npp-25 Transmembrane protein 33 homolog, Caenorhabditis elegans

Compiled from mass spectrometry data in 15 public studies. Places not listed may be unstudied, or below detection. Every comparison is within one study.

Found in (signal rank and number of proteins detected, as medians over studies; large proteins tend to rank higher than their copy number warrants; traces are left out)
whole body; #1300 of 5200 (5 studies, 1100 to 1700)
whole organism; #1500 of 5200 (2 studies, 1400 to 1500)
L4 larva; #1600 of 6000 (1 study)
whole animal; #2100 of 5500 (2 studies, 1700 to 2600)
intestine; #1300 of 2100 (1 study)
gonad; #1700 of 2500 (1 study)
gravid adult; #2100 of 3400 (1 study)

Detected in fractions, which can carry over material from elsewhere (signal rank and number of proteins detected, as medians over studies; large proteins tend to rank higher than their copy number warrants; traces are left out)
L4 larva, mitochondria; #630 of 5900 (1 study)

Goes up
adult day 10 vs adult day 1, in single whole adult Caenorhabditis elegans worms: 1.8× (n=10)
adult day 5 vs adult day 1, in single whole adult Caenorhabditis elegans worms: 2.2× (n=11)
day 6 vs day 0, wild type, in insoluble protein aggregates from Caenorhabditis elegans: 1.6× (n=3)

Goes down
UV-B (60 mJ/cm2, 6 h) vs mock treatment, in whole L1 larvae of Caenorhabditis elegans lin-52(n771) mutants: 2.4× (n=5)
added Sip1 vs no added chaperone, in soluble fraction of lysate from non-synchronized hsp-17 deletion Caenorhabditis elegans heated at 37 °C: 1.6× (n=4)
day 5 vs day 1 of adulthood, wild type, in whole adult C. elegans worms: 2.1× (n=4)